== Cavia porcellus SNRPD1 – Small nuclear ribonucleoprotein Sm D1 ==

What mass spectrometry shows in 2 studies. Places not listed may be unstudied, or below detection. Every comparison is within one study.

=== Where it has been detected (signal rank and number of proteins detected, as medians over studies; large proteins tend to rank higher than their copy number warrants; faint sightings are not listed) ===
retina: #1900 of 6600 (1 study)
choroid: #2200 of 6700 (1 study)
sclera: #2200 of 6100 (1 study)

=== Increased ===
aortic constriction plus isoproterenol heart failure vs sham control — left ventricle free wall of guinea pig hearts — 1.4-fold (n=4)